Title: Uncharacterized protein (CTHT_0035010) in Chaetomium thermophilum [G0S6N5]

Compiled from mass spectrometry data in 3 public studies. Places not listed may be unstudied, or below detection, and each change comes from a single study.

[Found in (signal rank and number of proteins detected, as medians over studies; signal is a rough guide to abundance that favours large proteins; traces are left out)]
- cultured cells [no. 1500 of 5000 (1 study)]
- mycelium [no. 2500 of 3700 (1 study)]

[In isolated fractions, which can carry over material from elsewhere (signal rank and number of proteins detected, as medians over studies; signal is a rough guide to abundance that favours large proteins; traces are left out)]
- cultured cells, high-molecular-weight SEC fractions [no. 860 of 3000 (1 study)]